## Liver amino acids and biogenic amines in 56-day-old versus 7-day-old C57BL/6 mice

Whole livers from young adult C57BL/6J mice at 56 days were compared with those of 7-day-old suckling pups. Amino acids and biogenic amines were quantified with a targeted tandem mass spectrometry kit. Between these ages the animals are weaned onto solid food, and the liver completes its transition from a blood-forming to a metabolic organ.

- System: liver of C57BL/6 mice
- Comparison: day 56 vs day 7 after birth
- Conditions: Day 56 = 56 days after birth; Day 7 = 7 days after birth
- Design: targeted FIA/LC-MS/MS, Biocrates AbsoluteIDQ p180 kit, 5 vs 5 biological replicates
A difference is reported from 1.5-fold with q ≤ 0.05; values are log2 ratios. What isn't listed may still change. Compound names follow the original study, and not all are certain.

Of 34 compounds compared, 1 was higher and 22 lower in “Day 56” than in “Day 7”.

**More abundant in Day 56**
- Serotonin; +1.4, 5/5 agree

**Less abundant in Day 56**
- Citrulline; -3.7, 5/5 agree
- trans-4-Hydroxyproline; -3.6, 4/4 agree
- Aspartic acid; -2.9, 4/4 agree
- Glycine; -2.7, 5/5 agree
- Spermidine; -2.6, 5/5 agree
- Serine; -2.6, 5/5 agree
- Glutamic acid; -2.4, 5/5 agree
- Proline; -2.3, 5/5 agree
- Histidine; -2.3, 5/5 agree
- Methionine; -2.1, 5/5 agree
- Threonine; -2.0, 5/5 agree
- Ornithine; -2.0, 5/5 agree
- Valine; -1.8, 5/5 agree
- Isoleucine; -1.8, 5/5 agree
- Tryptophan; -1.6, 5/5 agree
- Phenylalanine; -1.6, 5/5 agree
- Lysine; -1.6, 5/5 agree
- Tyrosine; -1.6, 5/5 agree
- Taurine; -1.5, 4/4 agree
- Glutamine; -1.4, 4/4 agree
- Alanine; -1.4, 4/4 agree
- Asparagine; -0.9, 5/5 agree

Free amino acids are broadly lower in the adult liver, with the largest drops in citrulline, trans-4-hydroxyproline and aspartate. Serotonin rises 2.6-fold. The fall in hydroxyproline, a collagen breakdown product, fits slower tissue growth and remodelling after the neonatal period.